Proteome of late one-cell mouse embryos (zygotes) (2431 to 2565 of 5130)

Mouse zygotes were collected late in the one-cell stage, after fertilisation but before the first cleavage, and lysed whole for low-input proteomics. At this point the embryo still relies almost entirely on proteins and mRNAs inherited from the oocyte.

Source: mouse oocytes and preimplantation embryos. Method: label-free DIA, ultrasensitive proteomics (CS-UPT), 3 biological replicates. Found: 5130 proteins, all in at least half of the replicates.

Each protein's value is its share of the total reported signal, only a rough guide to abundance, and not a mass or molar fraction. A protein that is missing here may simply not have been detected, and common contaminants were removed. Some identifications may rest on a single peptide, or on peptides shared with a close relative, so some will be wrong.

{"gene": "Ube2q2", "accession": "Q8K2Z8", "protein name": "Ubiquitin-conjugating enzyme E2 Q2", "amount (ppm)": 46, "detected in": "3/3"}
{"gene": "Asph", "accession": "Q8BSY0", "protein name": "Aspartyl/asparaginyl beta-hydroxylase", "amount (ppm)": 46, "detected in": "3/3"}
{"gene": "Ndufs5", "accession": "Q99LY9", "protein name": "NADH dehydrogenase [ubiquinone] iron-sulfur protein 5", "amount (ppm)": 46, "detected in": "3/3"}
{"gene": "Ero1a", "accession": "Q8R180", "protein name": "ERO1-like protein alpha", "amount (ppm)": 46, "detected in": "3/3"}
{"gene": "Mpdz", "accession": "Q8VBX6", "protein name": "Multiple PDZ domain protein", "amount (ppm)": 46, "detected in": "3/3"}
{"gene": "Mcu", "accession": "Q3UMR5", "protein name": "Calcium uniporter protein, mitochondrial", "amount (ppm)": 46, "detected in": "3/3"}
{"gene": "Ppie", "accession": "Q9QZH3", "protein name": "Peptidyl-prolyl cis-trans isomerase E", "amount (ppm)": 46, "detected in": "3/3"}
{"gene": "Trip4", "accession": "Q9QXN3", "protein name": "Activating signal cointegrator 1", "amount (ppm)": 46, "detected in": "3/3"}
{"gene": "Cog4", "accession": "Q8R1U1", "protein name": "Conserved oligomeric Golgi complex subunit 4", "amount (ppm)": 46, "detected in": "3/3"}
{"gene": "Raf1", "accession": "Q99N57", "protein name": "RAF proto-oncogene serine/threonine-protein kinase", "amount (ppm)": 46, "detected in": "3/3"}
{"gene": "Afmid", "accession": "Q8K4H1", "protein name": "Kynurenine formamidase", "amount (ppm)": 46, "detected in": "3/3"}
{"gene": "Abhd11", "accession": "Q8K4F5", "protein name": "sn-1-specific diacylglycerol lipase ABHD11", "amount (ppm)": 46, "detected in": "3/3"}
{"gene": "Faf2", "accession": "Q3TDN2", "protein name": "FAS-associated factor 2", "amount (ppm)": 46, "detected in": "3/3"}
{"gene": "C4b", "accession": "P01029", "protein name": "Complement C4-B", "amount (ppm)": 46, "detected in": "3/3"}
{"gene": "Tbc1d10a", "accession": "P58802", "protein name": "TBC1 domain family member 10A", "amount (ppm)": 46, "detected in": "3/3"}
{"gene": "Acsf2", "accession": "Q8VCW8", "protein name": "Medium-chain acyl-CoA ligase ACSF2, mitochondrial", "amount (ppm)": 46, "detected in": "3/3"}
{"gene": "Smu1", "accession": "Q3UKJ7", "protein name": "WD40 repeat-containing protein SMU1", "amount (ppm)": 46, "detected in": "3/3"}
{"gene": "Zfand6", "accession": "Q9DCH6", "protein name": "AN1-type zinc finger protein 6", "amount (ppm)": 46, "detected in": "3/3"}
{"gene": "Arhgap17", "accession": "Q3UIA2", "protein name": "Rho GTPase-activating protein 17", "amount (ppm)": 46, "detected in": "3/3"}
{"gene": "Ogfr", "accession": "Q99PG2", "protein name": "Opioid growth factor receptor", "amount (ppm)": 46, "detected in": "3/3"}
{"gene": "Rbm8a", "accession": "Q9CWZ3", "protein name": "RNA-binding protein 8A", "amount (ppm)": 46, "detected in": "3/3"}
{"gene": "Pals2", "accession": "Q9JLB0", "protein name": "Protein PALS2", "amount (ppm)": 46, "detected in": "3/3"}
{"gene": "Zc3h14", "accession": "Q8BJ05", "protein name": "Zinc finger CCCH domain-containing protein 14", "amount (ppm)": 46, "detected in": "3/3"}
{"gene": "Top3b", "accession": "Q9Z321", "protein name": "DNA topoisomerase 3-beta-1", "amount (ppm)": 46, "detected in": "3/3"}
{"gene": "Dhx30", "accession": "Q99PU8", "protein name": "ATP-dependent RNA helicase DHX30", "amount (ppm)": 46, "detected in": "3/3"}
{"gene": "Selenow", "accession": "P63300", "protein name": "Selenoprotein W", "amount (ppm)": 46, "detected in": "3/3"}
{"gene": "Rpl10", "accession": "Q6ZWV3", "protein name": "Large ribosomal subunit protein uL16", "amount (ppm)": 46, "detected in": "3/3"}
{"gene": "Tmem19", "accession": "Q91W52", "protein name": "Transmembrane protein 19", "amount (ppm)": 46, "detected in": "3/3"}
{"gene": "Slc39a10", "accession": "Q6P5F6", "protein name": "Zinc transporter ZIP10", "amount (ppm)": 46, "detected in": "3/3"}
{"gene": "Eif2b2", "accession": "Q99LD9", "protein name": "Translation initiation factor eIF2B subunit beta", "amount (ppm)": 46, "detected in": "3/3"}
{"gene": "Nemf", "accession": "Q8CCP0", "protein name": "Ribosome quality control complex subunit NEMF", "amount (ppm)": 46, "detected in": "3/3"}
{"gene": "Brca2", "accession": "P97929", "protein name": "Breast cancer type 2 susceptibility protein homolog", "amount (ppm)": 46, "detected in": "3/3"}
{"gene": "Zfand5", "accession": "O88878", "protein name": "AN1-type zinc finger protein 5", "amount (ppm)": 46, "detected in": "3/3"}
{"gene": "Paat", "accession": "Q9D2Q3", "protein name": "ATPase PAAT", "amount (ppm)": 46, "detected in": "3/3"}
{"gene": "Cpox", "accession": "P36552", "protein name": "Oxygen-dependent coproporphyrinogen-III oxidase, mitochondrial", "amount (ppm)": 46, "detected in": "3/3"}
{"gene": "Cog6", "accession": "Q8R3I3", "protein name": "Conserved oligomeric Golgi complex subunit 6", "amount (ppm)": 46, "detected in": "3/3"}
{"gene": "Caprin1", "accession": "Q60865", "protein name": "Caprin-1", "amount (ppm)": 45, "detected in": "3/3"}
{"gene": "Tbc1d14", "accession": "Q8CGA2", "protein name": "TBC1 domain family member 14", "amount (ppm)": 45, "detected in": "3/3"}
{"gene": "Prmt9", "accession": "Q3U3W5", "protein name": "Protein arginine N-methyltransferase 9", "amount (ppm)": 45, "detected in": "3/3"}
{"gene": "Zc3h18", "accession": "Q0P678", "protein name": "Zinc finger CCCH domain-containing protein 18", "amount (ppm)": 45, "detected in": "3/3"}
{"gene": "Golph3l", "accession": "Q8R088", "protein name": "Golgi phosphoprotein 3-like", "amount (ppm)": 45, "detected in": "3/3"}
{"gene": "Srsf10", "accession": "Q9R0U0", "protein name": "Serine/arginine-rich splicing factor 10", "amount (ppm)": 45, "detected in": "3/3"}
{"gene": "Rnf14", "accession": "Q9JI90", "protein name": "E3 ubiquitin-protein ligase RNF14", "amount (ppm)": 45, "detected in": "3/3"}
{"gene": "Prrc2b", "accession": "Q7TPM1", "protein name": "Protein PRRC2B", "amount (ppm)": 45, "detected in": "3/3"}
{"gene": "Pcmt1", "accession": "P23506", "protein name": "Protein-L-isoaspartate(D-aspartate) O-methyltransferase", "amount (ppm)": 45, "detected in": "3/3"}
{"gene": "Tdrd1", "accession": "Q99MV1", "protein name": "Tudor domain-containing protein 1", "amount (ppm)": 45, "detected in": "3/3"}
{"gene": "Trappc11", "accession": "B2RXC1", "protein name": "Trafficking protein particle complex subunit 11", "amount (ppm)": 45, "detected in": "3/3"}
{"gene": "Pex16", "accession": "Q91XC9", "protein name": "Peroxisomal membrane protein PEX16", "amount (ppm)": 45, "detected in": "3/3"}
{"gene": "Cryz", "accession": "P47199", "protein name": "Quinone oxidoreductase", "amount (ppm)": 45, "detected in": "3/3"}
{"gene": "Brme1", "accession": "Q6DIA7", "protein name": "Break repair meiotic recombinase recruitment factor 1", "amount (ppm)": 45, "detected in": "3/3"}
{"gene": "Tcerg1", "accession": "Q8CGF7", "protein name": "Transcription elongation regulator 1", "amount (ppm)": 45, "detected in": "3/3"}
{"gene": "Htatsf1", "accession": "Q8BGC0", "protein name": "17S U2 SnRNP complex component HTATSF1", "amount (ppm)": 45, "detected in": "3/3"}
{"gene": "Bcl2l1", "accession": "Q64373", "protein name": "Bcl-2-like protein 1", "amount (ppm)": 45, "detected in": "3/3"}
{"gene": "Fmr1", "accession": "P35922", "protein name": "Fragile X messenger ribonucleoprotein 1", "amount (ppm)": 45, "detected in": "3/3"}
{"gene": "Morf4l2", "accession": "Q9R0Q4", "protein name": "Mortality factor 4-like protein 2", "amount (ppm)": 45, "detected in": "3/3"}
{"gene": "Edf1", "accession": "Q9JMG1", "protein name": "Endothelial differentiation-related factor 1", "amount (ppm)": 45, "detected in": "3/3"}
{"gene": "Klhl12", "accession": "Q8BZM0", "protein name": "Kelch-like protein 12", "amount (ppm)": 45, "detected in": "3/3"}
{"gene": "Acy1", "accession": "Q99JW2", "protein name": "Aminoacylase-1", "amount (ppm)": 45, "detected in": "3/3"}
{"gene": "Psmb3", "accession": "Q9R1P1", "protein name": "Proteasome subunit beta type-3", "amount (ppm)": 45, "detected in": "3/3"}
{"gene": "Rras2", "accession": "P62071", "protein name": "Ras-related protein R-Ras2", "amount (ppm)": 45, "detected in": "3/3"}
{"gene": "Ints9", "accession": "Q8K114", "protein name": "Integrator complex subunit 9", "amount (ppm)": 45, "detected in": "3/3"}
{"gene": "Prmt7", "accession": "Q922X9", "protein name": "Protein arginine N-methyltransferase 7", "amount (ppm)": 45, "detected in": "3/3"}
{"gene": "Retreg3", "accession": "Q9CQV4", "protein name": "Reticulophagy regulator 3", "amount (ppm)": 45, "detected in": "3/3"}
{"gene": "Rfc3", "accession": "Q8R323", "protein name": "Replication factor C subunit 3", "amount (ppm)": 45, "detected in": "3/3"}
{"gene": "Cwc27", "accession": "Q3TKY6", "protein name": "Spliceosome-associated protein CWC27 homolog", "amount (ppm)": 45, "detected in": "3/3"}
{"gene": "Tjp1", "accession": "P39447", "protein name": "Tight junction protein 1", "amount (ppm)": 45, "detected in": "3/3"}
{"gene": "Mrps25", "accession": "Q9D125", "protein name": "Small ribosomal subunit protein mS25", "amount (ppm)": 45, "detected in": "3/3"}
{"gene": "Carnmt1", "accession": "Q80UY1", "protein name": "Carnosine N-methyltransferase", "amount (ppm)": 45, "detected in": "3/3"}
{"gene": "Plcb3", "accession": "P51432", "protein name": "1-phosphatidylinositol 4,5-bisphosphate phosphodiesterase beta-3", "amount (ppm)": 44, "detected in": "3/3"}
{"gene": "Cacybp", "accession": "Q9CXW3", "protein name": "Calcyclin-binding protein", "amount (ppm)": 44, "detected in": "3/3"}
{"gene": "Picalm", "accession": "Q7M6Y3", "protein name": "Phosphatidylinositol-binding clathrin assembly protein", "amount (ppm)": 44, "detected in": "3/3"}
{"gene": "Phip", "accession": "Q8VDD9", "protein name": "PH-interacting protein", "amount (ppm)": 44, "detected in": "3/3"}
{"gene": "Lzic", "accession": "Q8K3C3", "protein name": "Protein LZIC", "amount (ppm)": 44, "detected in": "3/3"}
{"gene": "Appl1", "accession": "Q8K3H0", "protein name": "DCC-interacting protein 13-alpha", "amount (ppm)": 44, "detected in": "3/3"}
{"gene": "Fyco1", "accession": "Q8VDC1", "protein name": "FYVE and coiled-coil domain-containing protein 1", "amount (ppm)": 44, "detected in": "3/3"}
{"gene": "Pld3", "accession": "O35405", "protein name": "5'-3' exonuclease PLD3", "amount (ppm)": 44, "detected in": "3/3"}
{"gene": "Tp53bp1", "accession": "P70399", "protein name": "TP53-binding protein 1", "amount (ppm)": 44, "detected in": "3/3"}
{"gene": "Prr5l", "accession": "A2AVJ5", "protein name": "Proline-rich protein 5-like", "amount (ppm)": 44, "detected in": "3/3"}
{"gene": "Fignl1", "accession": "Q8BPY9", "protein name": "Fidgetin-like protein 1", "amount (ppm)": 44, "detected in": "3/3"}
{"gene": "Rmdn1", "accession": "Q9DCV4", "protein name": "Regulator of microtubule dynamics protein 1", "amount (ppm)": 44, "detected in": "3/3"}
{"gene": "Sirt2", "accession": "Q8VDQ8", "protein name": "NAD-dependent protein deacetylase sirtuin-2", "amount (ppm)": 44, "detected in": "3/3"}
{"gene": "Tiprl", "accession": "Q8BH58", "protein name": "TIP41-like protein", "amount (ppm)": 44, "detected in": "3/3"}
{"gene": "Acyp1", "accession": "P56376", "protein name": "Acylphosphatase-1", "amount (ppm)": 44, "detected in": "3/3"}
{"gene": "Srgap2", "accession": "Q91Z67", "protein name": "SLIT-ROBO Rho GTPase-activating protein 2", "amount (ppm)": 44, "detected in": "3/3"}
{"gene": "Ldhd", "accession": "Q7TNG8", "protein name": "Probable D-lactate dehydrogenase, mitochondrial", "amount (ppm)": 44, "detected in": "3/3"}
{"gene": "Ncaph", "accession": "Q8C156", "protein name": "Condensin complex subunit 2", "amount (ppm)": 44, "detected in": "3/3"}
{"gene": "Spag7", "accession": "Q7TNE3", "protein name": "Sperm-associated antigen 7", "amount (ppm)": 44, "detected in": "3/3"}
{"gene": "Clpx", "accession": "Q9JHS4", "protein name": "ATP-dependent clpX-like chaperone, mitochondrial", "amount (ppm)": 44, "detected in": "3/3"}
{"gene": "Abcb9", "accession": "Q9JJ59", "protein name": "ABC-type oligopeptide transporter ABCB9", "amount (ppm)": 44, "detected in": "3/3"}
{"gene": "Slk", "accession": "O54988", "protein name": "STE20-like serine/threonine-protein kinase", "amount (ppm)": 44, "detected in": "3/3"}
{"gene": "Snx27", "accession": "Q3UHD6", "protein name": "Sorting nexin-27", "amount (ppm)": 44, "detected in": "3/3"}
{"gene": "Cpne3", "accession": "Q8BT60", "protein name": "Copine-3", "amount (ppm)": 44, "detected in": "3/3"}
{"gene": "Abcd3", "accession": "P55096", "protein name": "ATP-binding cassette sub-family D member 3", "amount (ppm)": 44, "detected in": "3/3"}
{"gene": "Snrpb/Snrpn", "accession": "P27048", "protein name": "Small nuclear ribonucleoprotein-associated protein B", "amount (ppm)": 44, "detected in": "3/3"}
{"gene": "Eny2", "accession": "Q9JIX0", "protein name": "Transcription and mRNA export factor ENY2", "amount (ppm)": 44, "detected in": "3/3"}
{"gene": "Cog7", "accession": "Q3UM29", "protein name": "Conserved oligomeric Golgi complex subunit 7", "amount (ppm)": 44, "detected in": "3/3"}
{"gene": "Ogfod3", "accession": "Q9D136", "protein name": "2-oxoglutarate and iron-dependent oxygenase domain-containing protein 3", "amount (ppm)": 44, "detected in": "3/3"}
{"gene": "Minpp1", "accession": "Q9Z2L6", "protein name": "Multiple inositol polyphosphate phosphatase 1", "amount (ppm)": 44, "detected in": "3/3"}
{"gene": "H1-1", "accession": "P43275", "protein name": "Histone H1.1", "amount (ppm)": 44, "detected in": "3/3"}
{"gene": "Bnc1", "accession": "O35914", "protein name": "Zinc finger protein basonuclin-1", "amount (ppm)": 44, "detected in": "3/3"}
{"gene": "Myo1b", "accession": "P46735", "protein name": "Unconventional myosin-Ib", "amount (ppm)": 43, "detected in": "3/3"}
{"gene": "Osbpl8", "accession": "B9EJ86", "protein name": "Oxysterol-binding protein-related protein 8", "amount (ppm)": 43, "detected in": "3/3"}
{"gene": "Atl3", "accession": "Q91YH5", "protein name": "Atlastin-3", "amount (ppm)": 43, "detected in": "3/3"}
{"gene": "Epg5", "accession": "Q80TA9", "protein name": "Ectopic P granules protein 5 homolog", "amount (ppm)": 43, "detected in": "3/3"}
{"gene": "Ppfia2", "accession": "Q8BSS9", "protein name": "Liprin-alpha-2", "amount (ppm)": 43, "detected in": "3/3"}
{"gene": "Matr3", "accession": "Q8K310", "protein name": "Matrin-3", "amount (ppm)": 43, "detected in": "3/3"}
{"gene": "Sec63", "accession": "Q8VHE0", "protein name": "Translocation protein SEC63 homolog", "amount (ppm)": 43, "detected in": "3/3"}
{"gene": "Kif4", "accession": "P33174", "protein name": "Chromosome-associated kinesin KIF4", "amount (ppm)": 43, "detected in": "3/3"}
{"gene": "Fcsk", "accession": "Q7TMC8", "protein name": "L-fucose kinase", "amount (ppm)": 43, "detected in": "3/3"}
{"gene": "Ppcs", "accession": "Q8VDG5", "protein name": "Phosphopantothenate--cysteine ligase", "amount (ppm)": 43, "detected in": "3/3"}
{"gene": "Rfc2", "accession": "Q9WUK4", "protein name": "Replication factor C subunit 2", "amount (ppm)": 43, "detected in": "3/3"}
{"gene": "Sumo3", "accession": "Q9Z172", "protein name": "Small ubiquitin-related modifier 3", "amount (ppm)": 43, "detected in": "3/3"}
{"gene": "Sh3pxd2b", "accession": "A2AAY5", "protein name": "SH3 and PX domain-containing protein 2B", "amount (ppm)": 43, "detected in": "3/3"}
{"gene": "Lyz1", "accession": "P17897", "protein name": "Lysozyme C-1", "amount (ppm)": 43, "detected in": "3/3"}
{"gene": "Hdgfl2", "accession": "Q3UMU9", "protein name": "Hepatoma-derived growth factor-related protein 2", "amount (ppm)": 43, "detected in": "3/3"}
{"gene": "Smarcad1", "accession": "Q04692", "protein name": "SWI/SNF-related matrix-associated actin-dependent regulator of chromatin subfamily A containing DEAD/H box 1", "amount (ppm)": 43, "detected in": "3/3"}
{"gene": "Ahcyl1", "accession": "Q80SW1", "protein name": "S-adenosylhomocysteine hydrolase-like protein 1", "amount (ppm)": 43, "detected in": "3/3"}
{"gene": "Exosc1", "accession": "Q9DAA6", "protein name": "Exosome complex component CSL4", "amount (ppm)": 43, "detected in": "3/3"}
{"gene": "Vipas39", "accession": "Q8BGQ1", "protein name": "Spermatogenesis-defective protein 39 homolog", "amount (ppm)": 43, "detected in": "3/3"}
{"gene": "Tars2", "accession": "Q3UQ84", "protein name": "Threonine--tRNA ligase, mitochondrial", "amount (ppm)": 43, "detected in": "2/3"}
{"gene": "Bloc1s3", "accession": "Q5U5M8", "protein name": "Biogenesis of lysosome-related organelles complex 1 subunit 3", "amount (ppm)": 43, "detected in": "3/3"}
{"gene": "Dera", "accession": "Q91YP3", "protein name": "Deoxyribose-phosphate aldolase", "amount (ppm)": 43, "detected in": "3/3"}
{"gene": "Fis1", "accession": "Q9CQ92", "protein name": "Mitochondrial fission 1 protein", "amount (ppm)": 43, "detected in": "3/3"}
{"gene": "Ksr1", "accession": "Q61097", "protein name": "Kinase suppressor of Ras 1", "amount (ppm)": 43, "detected in": "3/3"}
{"gene": "Bod1l", "accession": "E9Q6J5", "protein name": "Biorientation of chromosomes in cell division protein 1-like 1", "amount (ppm)": 43, "detected in": "3/3"}
{"gene": "E2f5", "accession": "Q61502", "protein name": "Transcription factor E2F5", "amount (ppm)": 43, "detected in": "3/3"}
{"gene": "Slc6a9", "accession": "P28571", "protein name": "Sodium- and chloride-dependent glycine transporter 1", "amount (ppm)": 43, "detected in": "3/3"}
{"gene": "Mgat4b", "accession": "Q812F8", "protein name": "Alpha-1,3-mannosyl-glycoprotein 4-beta-N-acetylglucosaminyltransferase B", "amount (ppm)": 43, "detected in": "3/3"}
{"gene": "Tet2", "accession": "Q4JK59", "protein name": "Methylcytosine dioxygenase TET2", "amount (ppm)": 43, "detected in": "2/3"}
{"gene": "Tango2", "accession": "P54797", "protein name": "Transport and Golgi organization 2 homolog", "amount (ppm)": 43, "detected in": "3/3"}
{"gene": "Gapdhs", "accession": "Q64467", "protein name": "Glyceraldehyde-3-phosphate dehydrogenase, testis-specific", "amount (ppm)": 43, "detected in": "3/3"}
{"gene": "Acadvl", "accession": "P50544", "protein name": "Very long-chain specific acyl-CoA dehydrogenase, mitochondrial", "amount (ppm)": 43, "detected in": "3/3"}
{"gene": "Aldh3a2", "accession": "P47740", "protein name": "Aldehyde dehydrogenase family 3 member A2", "amount (ppm)": 43, "detected in": "3/3"}
{"gene": "Pold1", "accession": "P52431", "protein name": "DNA polymerase delta catalytic subunit", "amount (ppm)": 43, "detected in": "3/3"}
{"gene": "Ndufv2", "accession": "Q9D6J6", "protein name": "NADH dehydrogenase [ubiquinone] flavoprotein 2, mitochondrial", "amount (ppm)": 43, "detected in": "3/3"}